**Mus musculus Iap (IgE-binding protein)**

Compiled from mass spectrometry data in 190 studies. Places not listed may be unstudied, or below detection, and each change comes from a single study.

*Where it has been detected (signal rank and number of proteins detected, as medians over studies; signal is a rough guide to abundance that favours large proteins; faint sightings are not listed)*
  cecal contents (microbial community with Mus musculus): #10 of 1800 (1 study)
  LM3 cells: #41 of 5800 (1 study)
  MH22a cells: #93 of 6300 (1 study)
  B16 cells: #94 of 5600 (1 study)
  B16-F10 cells: #130 of 7400 (1 study)
  cancer-associated fibroblasts: #150 of 5500 (1 study)
  feces (Mus musculus with microbial community): #36 of 170 (1 study)
  kidney medullary cells: #180 of 4200 (1 study)
  J774A.1 cells: #180 of 3200 (2 studies, 74 to 300)
  BMA3.1A7 cells: #280 of 5500 (1 study)
  J774A.1 cells (Mus musculus with Mycobacterium smegmatis): #90 of 430 (1 study)
  feces: #140 of 990 (1 study)
  activated CD4+ T cells: #420 of 4600 (2 studies, 380 to 460)
  E0771 cells: #500 of 6000 (1 study)
  NIH-3T3 cells: #450 of 4400 (4 studies, 170 to 820)
  MIN6 cells: #660 of 5600 (2 studies, 490 to 820)
  small intestine epithelium: #590 of 4200 (2 studies, 420 to 770)
  lung tumor: #660 of 5000 (2 studies, 610 to 700)
  jejunum: #960 of 5400 (3 studies, 750 to 4000)
  AML cells: #990 of 5600 (1 study)
  CT26 cells: #660 of 2100 (1 study)
  intestinal organoids: #980 of 4600 (3 studies, 510 to 1500)
  Hepa 1-6 cells: #1300 of 7800 (1 study)
  Th17 cells: #1100 of 4600 (2 studies, 740 to 1500)
  tendon: #930 of 2300 (1 study)
  ovary: #1600 of 5900 (1 study)
  cortical projection neurons: #880 of 1400 (1 study)
  lymph node T cells: #2000 of 7000 (1 study)
  MutuDC cells: #1900 of 6400 (1 study)
  GT1-7 cells: #1500 of 3700 (1 study)
  CD8+ T cells: #2100 of 6800 (11 studies, middle half 1600 to 3300)
  small intestine: #2000 of 6000 (2 studies, 1600 to 2300)
  blastocyst: #1700 of 4400 (3 studies, 1700 to 2000)
  RAW264.7 cells: #1900 of 5100 (4 studies, 910 to 2200)
  activated T cells: #1300 of 2300 (1 study)
  Ba/F3 cells: #2000 of 4900 (3 studies, 1200 to 2200)
  NCU10K cells: #1700 of 3600 (1 study)
  dorsal root ganglion: #2600 of 8800 (2 studies, 2300 to 3000)
  Th2 cells: #2500 of 7200 (2 studies, 1800 to 3100)
  pancreatic islets: #2300 of 5900 (3 studies, 2200 to 5200)
  cytotoxic T cells: #2400 of 6600 (5 studies, 1900 to 3000)
  immortalized bone marrow-derived macrophages: #2400 of 6300 (1 study)
  diaphragm: #2400 of 6100 (1 study)
  spleen: #3000 of 8600 (3 studies, 2900 to 5300)
  inhibitory forebrain neurons: #2000 of 3800 (1 study)
  ML-1 cells: #2700 of 7000 (1 study)
  muscle stem cells: #2500 of 5900 (2 studies, 2000 to 3000)
  naive CD4+ T cells: #2100 of 4200 (2 studies, 2000 to 2300)
  embryonic fibroblasts: #2700 of 6700 (7 studies, 1700 to 5200)
  T cells: #2700 of 6800 (2 studies, 2700 to 2800)
  colon epithelial cells: #2900 of 7700 (1 study)
  skeletal muscle: #2300 of 4500 (2 studies, 1100 to 3500)
  γδT17 cells: #2700 of 6100 (1 study)
  full-grown oocytes: #2200 of 3800 (2 studies, 1800 to 2500)
  thymus: #3200 of 7900 (2 studies, 3000 to 3400)
  hematopoietic progenitor cells: #2900 of 6600 (1 study)
  forebrain excitatory neurons: #2500 of 4700 (1 study)
  embryonic stem cells: #2700 of 4900 (3 studies, 1400 to 5500)
  quadriceps muscle: #2400 of 4000 (1 study)
  MII oocytes: #2800 of 5200 (2 studies, 2700 to 2800)
  spinal cord stem cell cultures: #2800 of 4900 (1 study)
  activated splenocytes: #2900 of 5000 (1 study)
  cortical neurons: #3800 of 8600 (1 study)
  Paneth cells: #2800 of 4600 (1 study)
  kidney tubules: #3400 of 6600 (1 study)
  cerebellum: #3400 of 6500 (4 studies, 2200 to 4600)
  Paneth cells (Mus musculus with Salmonella enterica): #2900 of 4600 (1 study)
  pancreas: #3900 of 7900 (1 study)
  CD4+ T cells: #3700 of 7100 (6 studies, 1700 to 4800)
  lung: #4000 of 8400 (3 studies, 470 to 6700)
  paw skin: #3600 of 6900 (2 studies, 3400 to 3900)
  mast cells: #3600 of 6600 (1 study)
  liver sinusoidal endothelial cells: #3600 of 6500 (1 study)
  kidney: #3900 of 7700 (6 studies, 3100 to 5300)
  late 1-cell embryo: #3200 of 5200 (2 studies, 3200 to 3300)
  colon epithelium (Mus musculus with Citrobacter rodentium): #3700 of 6300 (1 study)
  embryonic cerebral cortex: #3400 of 5300 (1 study)
  peritoneal macrophages: #3900 of 6800 (1 study)
  bone marrow-derived macrophages: #4300 of 7800 (1 study)
  embryo head: #4200 of 7400 (1 study)
  hippocampus: #4300 of 7300 (3 studies, 3500 to 4300)
  retina: #4400 of 7500 (2 studies, 4300 to 4500)
  colon: #4200 of 6600 (2 studies, 1900 to 6500)
  B cells: #4500 of 7500 (1 study)
  astrocytes: #4300 of 6800 (2 studies, 4200 to 4500)
  intestinal epithelial cells: #4500 of 7300 (1 study)
  fibroblasts: #4700 of 7900 (1 study)
  activated B cells: #4800 of 7800 (2 studies, 4300 to 5200)
  primary neurons: #5400 of 9200 (1 study)
  pancreatic cancer cells: #4700 of 7100 (1 study)
  microglia: #4900 of 7400 (3 studies, 4700 to 4900)
  spinal cord macrophages: #5200 of 8400 (1 study)
  kidney glomerulus: #5500 of 8800 (1 study)
  cerebral cortex: #5200 of 7800 (2 studies, 4700 to 5700)
  liver: #6100 of 11000 (1 study)
  brain: #5300 of 7800 (3 studies, 5200 to 5500)
  striatum: #6000 of 8800 (1 study)

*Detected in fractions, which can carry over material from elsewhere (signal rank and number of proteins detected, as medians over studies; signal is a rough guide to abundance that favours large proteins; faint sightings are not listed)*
  B16-F10 cells, protein aggregates: #1 of 1400 (1 study)
  feces, extracellular proteins (Mus musculus with microbial community): #13 of 370 (1 study)
  GT1-7 cells, light organelle pellet: #52 of 3500 (1 study)
  GT1-7 cells, mitochondria: #54 of 3400 (1 study)
  B16-F10 cells, extracellular vesicles: #97 of 1400 (2 studies, 64 to 130)
  E0771 LM2 cells, plasma membrane: #190 of 3300 (1 study)
  Neuro-2a cells, soluble fraction: #130 of 1300 (1 study)
  J774 macrophages, light membranes: #290 of 3100 (1 study)
  B16-F1 cells, extracellular vesicles: #230 of 1500 (1 study)
  cancer-associated fibroblasts, culture medium: #640 of 3400 (1 study)
  B16-F1R2 cells, extracellular vesicles: #450 of 1500 (1 study)

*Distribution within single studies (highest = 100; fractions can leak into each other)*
  blastocyst 100, morula 73, 8-cell embryo 62, MII oocytes 41, down to 4-cell embryo 21
  kidney 100, brain 76, liver 48
  dorsal root ganglion 100, paw skin 43, dorsal spinal cord 27
  fractions of neural stem cells: nucleus 100, whole 67, cytosol 48
  fractions of 4T1 cells: blebbisomes 100, large extracellular vesicles 57, motile vesicles 47, 2800 g pellet 25, down to small extracellular vesicles 12

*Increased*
  8-cell embryo vs 4-cell embryo, in mouse oocytes and preimplantation embryos: 2.9x (n=3)
  activated vs naive, in primary B cells from mouse lymph nodes: 21x (n=3)
  anti-CD40 (40 h) vs naive, in B cells purified from lymph nodes of adult C57BL/6 mice: 8.9x (n=3)
  anti-CD40 + IL-4 (40 h) vs naive, in B cells purified from lymph nodes of adult C57BL/6 mice: 20x (n=3)
  anti-IgM (40 h) vs naive, in B cells purified from lymph nodes of adult C57BL/6 mice: 15x (n=3)
  anti-IgM + anti-CD40 (40 h) vs naive, in B cells purified from lymph nodes of adult C57BL/6 mice: 12x (n=3); this study has 2 more such comparisons
  quizartinib (24 h) vs untreated, in mouse Ba/F3 cells expressing FLT3-ITD with the insertion in the juxtamembrane domain: 2.6x (n=4)
  quizartinib (24 h) vs untreated, in mouse Ba/F3 cells expressing FLT3-ITD with the insertion in the tyrosine kinase domain: 2.2x (n=4)
  CD3/CD28 stimulation for 48 h vs not stimulated, Foxk1 knockout, in CD8+ T cells from wild-type mice: 3.5x (n=4)
  germ-free vs conventional microbiota, in cecum of adult female C57BL/6J mice: 15x (n=7)
  wild-type C. rodentium-attached cells (6 dpi) vs uninfected, in EpCAM+ colonic epithelial cells sorted from distal colon of C57BL/6 mice: 2x (n=3)
  CRM12 C. rodentium-attached cells (6 dpi) vs uninfected, in EpCAM+ colonic epithelial cells sorted from distal colon of C57BL/6 mice: 2.2x (n=3)
  cycloheximide (12 h) vs untreated (12 h), in cultured early preimplantation embryos of mice: 4.3x (n=2)
  6 h of epiblast-like cell induction vs untreated, in mouse embryonic stem cells (E14TG2a) differentiated towards epiblast-like cells: 3.8x (n=4)
  72 h of epiblast-like cell induction vs untreated, in mouse embryonic stem cells (E14TG2a) differentiated towards epiblast-like cells: 2.2x (n=4)
  high-fat diet vs control diet, in faeces of mice: 2.5x (n=9)
  CMTR1 conditional knockout (Emx1-Cre) vs wild type, in hippocampus of 10-week-old male mice: 1.3x (n=4)
  day 4 neutrophils vs day 0 progenitors, control cells, in neutrophils differentiated from mouse Hoxb8 cells for 4 days vs mouse Hoxb8 cell-derived progenitors, before differentiation: 1.7x (n=3)
  wild-type Citrobacter rodentium infection vs uninfected, in intestinal epithelial cells isolated from the colon of mice: 2.3x (n=2)
  differentiated enterocyte-like state (Wnt inhibition with IWP-2) vs crypt-like state (Wnt stimulation with CHIR99021), in mini-gut organoids grown from mouse Lgr5+ intestinal stem cells in Matrigel: 5.2x (n=3)
  differentiated enterocyte-like state (Wnt inhibition with IWP-2) vs crypt-like state (Wnt stimulation with CHIR99021), in culture medium of mini-gut organoids grown from mouse Lgr5+ intestinal stem cells: 2.3x (n=2)
  differentiated (Wnt inhibition, IWP-2) vs crypt-like (Wnt stimulation, CHIR99021), in mini-gut organoids grown in Matrigel from mouse Lgr5+ intestinal stem cells: 5.2x (n=3)
  4-OHT-induced Cdk8 deletion (Cdk8/19 knockout) vs ethanol vehicle, in small intestinal organoids from VillinCreER T2 Cdk8 flox/flox Cdk19 knockout mice: 2.4x (n=3)
  ischemia-reperfusion injury vs sham, both on control diet, in kidney of male mice: 1.8x (n=3)
  ischemia-reperfusion injury vs sham, both on methionine-deprived diet, in kidney of male mice: 1.9x (n=3)
  SEKI melanoma xenograft cachexia vs tumour-free controls, males, in liver of BALB/c nude mice: 2.4x (n=2)
  CCl4 vs olive oil control, in liver of male C57BL/6 mice: 1.5x (n=3)
  hepatocyte Tsc1 knockout with RagA GTP vs wild type, in livers of adult female mice after 24 h fasting: 1.4x (n=4)
  low arginine vs normal arginine medium, both with GCN2iB, in mouse MBEC4 brain microvascular endothelial cells: 1.5x (n=3)
  osmotic stress (sucrose 450 mosm/L, 24 h) vs control medium, both mock transfected, in mouse embryonic fibroblast (MEF) cells: 3.8x (n=5)
  osmotic stress (sucrose 450 mosm/L, 24 h) vs control medium, both Bpgm knockdown, in mouse embryonic fibroblast (MEF) cells: 3.8x (n=5)
  postnatal day 5 vs day 2, in oocytes isolated from mouse ovaries: 2x (n=6)
  postnatal day 10 vs day 5, in oocytes isolated from mouse ovaries: 3.6x (n=6)
  dietary restriction vs ad libitum feeding, in small intestinal crypts of young mice: 2.1x (n=4)

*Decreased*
  Myc knockout vs control, in splenic follicular B cells from mice, sorted and activated in culture with anti-IgM and IL-4 for 24 h: 2x (n=3)
  adenine-induced chronic kidney disease vs control diet, both vehicle-treated, in tibial bone marrow of adult male C57BL/6JCrl mice: 2.1x (n=5)
  Compound 27 Elovl1 inhibitor (7 days) vs vehicle, in membrane fraction of bone marrow cells from INR leukemic mice co-cultured with bone marrow endothelial cells: 1.6x (n=3)
  ZNG1 mutant vs wild type, both with Beng50, in cultured mouse cells with mutant ZNG1 vs cultured mouse cells with wild-type ZNG1: 2.7x (n=4)
  Hpb infection (day 14) vs naive, in control mice, in duodenum of adult MCPT5WT x ST2f/f littermate control mice: 3.5x (n=4)
  Hpb infection (day 14) vs naive, in mast cell ST2 cKO mice, in duodenum of adult MCPT5Cre x ST2f/f mast cell ST2 conditional knockout mice: 2.5x (n=4)
  CYLD-deficient vs wild-type, day 4 of reprogramming, in mouse embryonic fibroblasts and early iPSC colonies during reprogramming with Yamanaka factors: 1.9x (n=3)
  day 3 vs day 0 of reprogramming, CYLD-deficient, in mouse embryonic fibroblasts and early iPSC colonies during reprogramming with Yamanaka factors: 3.1x (n=3)
  untreated culture for 12 h vs 0 h, in cultured early preimplantation embryos of mice: 4.6x (n=2)
  wild-type LSD1 rescue vs Lsd1 knockout, in mouse CCE embryonic stem cells: 1.3x (n=4)
  LPS (24 h) vs untreated, in Kdm5b knockout cells, in immortalized adult-derived mouse microglial (IMG) cells: 1.6x (n=3)
  Slc6a6 (TauT) knockout vs wild type, in Lin-negative leukemia stem cells sorted from spleens of leukemic mice: 2.4x (n=5)
  NPLC0393 vs no NPLC0393, both with CCl4, in liver of male C57BL/6 mice: 1.4x (n=3)
  Ndufs4 knockout vs non-targeting control, in allograft tumors of mouse melanoma cells grown in C57BL/6 mice: 1.5x (n=4)
  tirapazamine-resistant subline (kept in 5 µM tirapazamine) vs parental line, in mouse MH22a hepatoma cells: 1.8x (n=3)
  4F mini-oocytes (day 21) vs in vivo fully grown oocytes, in oocyte-like cells (mini-oocytes) induced in culture from mouse embryonic stem cells vs fully grown oocytes collected from ovaries of mice: 3.7x (n=3)
  beta-cell Vps41 knockout vs floxed control, in pancreatic islets of female mice: 5.4x (n=3)
  4 weeks vs 1 week of age, in spleen of C57BL/6J mice: 1.7x (n=10)

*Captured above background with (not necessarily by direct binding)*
  anti-EZH2 pull-down vs IgG control, in immunoprecipitates from the cytoplasmic fraction of mouse B16 melanoma cells: 5.7x (n=3)
  SMNDC1 pull-down vs control pull-down, in beta-TC3 mouse pancreatic beta cells: quantified only in SMNDC1 IP (n=2)
  TUBA4A pull-down vs GFP alone, in affinity pull-downs from cultured mouse cells: 2.7x (n=8)
  Advillin-Cre TurboID vs Cre-negative control, both given biotin water, in streptavidin pull-downs from L3-L5 dorsal root ganglia of adult mice fed biotin water: quantified only in TurboID neurons (n=8)
  biotin added vs no biotin, after yeast cell uptake, in streptavidin pull-downs from mouse MuTuDC dendritic cells expressing TurboID-IRAP: 7.7x (n=4)
  KLF5 antibody pull-down vs IgG control, in anti-KLF5 and control IgG immunoprecipitations from mouse trophoblast stem cells: 9.6x (n=3)

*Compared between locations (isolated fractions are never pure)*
  big EVs vs small EVs, in Mus musculus 4T1 cells: 4.6x higher (n=3)
  MoVes vs small EVs, in extracellular vesicles from mouse 4T1 breast cancer cells: 4.2x higher (n=3)
  dorsal spinal cord vs dorsal root ganglia, in Mus musculus: 3.7x lower (n=6)
  villi vs crypts, both pair-fed, in Mus musculus: 10x higher (n=7)
  kidney vs brain, in Mus musculus: 1.3x higher (n=2)
  Lgr5-high cells vs Lgr5-low cells, in Mus musculus: 3.7x lower (n=12)
  liver vs brain, in Mus musculus: 1.6x lower (n=2)
  nucleus vs cytosol, in mouse neural stem cells: 2x higher (n=4)
  epithelial cell-enriched fraction vs whole jejunum tissue, in Mus musculus: 2.3x higher (n=9)